== Rattus norvegicus Psip1, PC4 and SFRS1-interacting protein ==

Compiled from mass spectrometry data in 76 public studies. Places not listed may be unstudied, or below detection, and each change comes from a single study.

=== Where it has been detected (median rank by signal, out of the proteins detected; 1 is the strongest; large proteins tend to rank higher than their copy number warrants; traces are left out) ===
- R28 cells  rank 66 of 4200 (1 study)
- astrocytes  rank 120 of 3700 (1 study)
- neurointermediate lobe of pituitary  rank 380 of 7400 (2 studies)
- thymus  rank 300 of 3800 (1 study)
- heart primordium  rank 480 of 7200 (1 study)
- testis  rank 360 of 3000 (4 studies, 270 to 430)
- cortical neurons  rank 380 of 3300 (2 studies, 170 to 580)
- cerebellum molecular layer  rank 500 of 5100 (1 study)
- ependymal cells  rank 280 of 1100 (1 study)
- INS-1 cells  rank 600 of 5000 (1 study)
- oligodendrocyte precursor cells  rank 520 of 3400 (1 study)
- spermatocytes  rank 610 of 4300 (1 study)
- spermatids  rank 620 of 4200 (1 study)
- cerebellar white matter  rank 690 of 4900 (1 study)
- INS-1 832/13 cells  rank 580 of 3200 (1 study)
- lateral septum  rank 660 of 3800 (1 study)
- atrial cardiomyocytes  rank 730 of 4400 (1 study)
- primitive heart tube  rank 970 of 7100 (1 study)
- cardiomyocytes  rank 800 of 4000 (3 studies, 710 to 1800)
- medial prefrontal cortex  rank 900 of 4500 (1 study)
- spleen  rank 690 of 2600 (1 study)
- nucleus accumbens  rank 1000 of 5900 (2 studies, 880 to 1200)
- INS-1E cells  rank 1100 of 6300 (2 studies, 1100 to 1200)
- hippocampus  rank 1000 of 4400 (9 studies, middle half 870 to 1200)
- visual cortex  rank 690 of 1900 (1 study)
- PC12 cells  rank 980 of 3600 (3 studies, 670 to 1300)
- medial amygdala  rank 1100 of 4500 (1 study)
- cultured neuronal cells  rank 1400 of 6300 (1 study)
- cardiomyocyte-neuron co-culture  rank 910 of 2500 (1 study)
- frontal cortex  rank 1400 of 5800 (2 studies, 1200 to 1600)
- C6 cells  rank 530 of 770 (1 study)
- neocortex  rank 1200 of 3300 (1 study)
- brain  rank 1200 of 3200 (7 studies, 900 to 1600)
- ovary  rank 1200 of 2400 (1 study)
- trigeminal ganglion  rank 1700 of 4800 (1 study)
- spinal cord  rank 1900 of 5500 (4 studies, 990 to 3200)
- glomerulus  rank 2100 of 6200 (1 study)
- heart left ventricle  rank 1600 of 3300 (1 study)
- Sertoli cells  rank 2100 of 4400 (1 study)
- left atrium  rank 2400 of 5600 (1 study)
- right atrium  rank 2500 of 5700 (1 study)
- heart  rank 2200 of 4300 (6 studies, 660 to 3800)
- bone marrow mesenchymal stromal cells  rank 2900 of 7300 (1 study)
- lung  rank 2600 of 5100 (3 studies, 1600 to 4600)
- liver  rank 2200 of 3700 (4 studies, 550 to 3300)
- submandibular gland  rank 2500 of 4700 (1 study)
- kidney tubules  rank 2900 of 5900 (1 study)
- NR8383 cells  rank 3000 of 6000 (1 study)
- right ventricle  rank 2900 of 5300 (1 study)
- kidney  rank 3200 of 6200 (4 studies, 1900 to 3300)
- left ventricle  rank 3000 of 5400 (1 study)

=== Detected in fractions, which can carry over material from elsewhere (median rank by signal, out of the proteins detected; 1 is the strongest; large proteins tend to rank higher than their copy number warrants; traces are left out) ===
- spermatids, manchette  rank 42 of 1700 (1 study)
- forebrain, nucleus  rank 46 of 850 (1 study)
- INS-1E cells, membranes  rank 160 of 9300 (1 study)
- cultured neuronal cells, culture medium  rank 340 of 2900 (1 study)
- INS-1E cells, nucleus  rank 730 of 9300 (1 study)
- PC12 cells, culture medium  rank 580 of 1900 (1 study)
- INS-1E cells, cytoplasm  rank 1600 of 6800 (1 study)

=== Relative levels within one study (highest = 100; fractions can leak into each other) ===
- testis 100, spleen 29, brain 17, lung 7, down to liver 3
- testis 100, lung 8, kidney 6, skeletal muscle 4
- fractions of INS-1E cells: membranes 100, nucleus 29, whole 13, cytoplasm 9

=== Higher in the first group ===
- angiotumoroid (tumor cells plus microvascular fragments) vs microvascular fragment spheroid [angiotumoroids of primary rat breast tumor cells co-cultured with adipose-derived microvascular fragments in low-attachment culture vs spheroids of rat adipose-derived microvascular fragments grown in low-attachment culture]: 1.6× (n=4)
- bile acid diet (1% w/w, 10 days) vs control diet [colonic epithelial cells isolated from male Wistar Munich rats]: 1.4× (n=5)

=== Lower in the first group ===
- 3 days of differentiation vs undifferentiated myoblasts [membrane-enriched fraction of rat L6 myoblast cell line differentiated into myotubes]: 1.5× (n=3)
- 7-day myotubes vs undifferentiated myoblasts [membrane-enriched fraction of rat L6 myoblast cell line differentiated into myotubes]: 1.3× (n=3)

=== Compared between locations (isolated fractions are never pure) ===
- cytoplasm vs total lysate [Rattus norvegicus INS-1E cells]: 1.9× lower (n=3)
- membrane fraction vs total lysate [Rattus norvegicus INS-1E cells]: 6.3× higher (n=3)
- nucleus vs total lysate [Rattus norvegicus INS-1E cells]: 2.1× higher (n=3)
- left atrium vs left ventricle [heart tissue of rats]: 1.7× higher (n=3)
- liver vs brain [Rattus norvegicus]: 6.6× lower (n=8, technical repeats)
- testis vs liver, both fresh frozen [Rattus norvegicus]: quantified only in testis frozen (n=4)
- testis vs kidney [Rattus norvegicus]: 18× higher (n=4)

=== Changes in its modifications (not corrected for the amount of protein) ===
- S116 phosphorylation (Q812D1): hyperosmotic stress vs untreated [differentiated rat L6 myotubes]: 2.2× lower (n=3)